## Equus caballus EIF3D (Eukaryotic translation initiation factor 3 subunit D)

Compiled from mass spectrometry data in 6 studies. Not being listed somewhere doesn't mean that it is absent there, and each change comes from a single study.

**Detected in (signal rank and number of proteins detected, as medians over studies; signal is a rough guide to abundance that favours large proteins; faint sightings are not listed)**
- myofibroblasts | #420 of 3200 (1 study)
- articular cartilage | #1000 of 3000 (1 study)
- right atrium | #1400 of 3900 (2 studies, 1200 to 1500)
- right ventricle | #1500 of 4600 (1 study)
- left ventricle | #1400 of 3600 (2 studies, 1200 to 1600)
- left atrium | #1400 of 3100 (3 studies, 1200 to 1500)
- superficial digital flexor tendon | #2100 of 4600 (1 study)
- deep digital flexor tendon | #2200 of 3900 (1 study)
- common digital extensor tendon | #2200 of 3800 (1 study)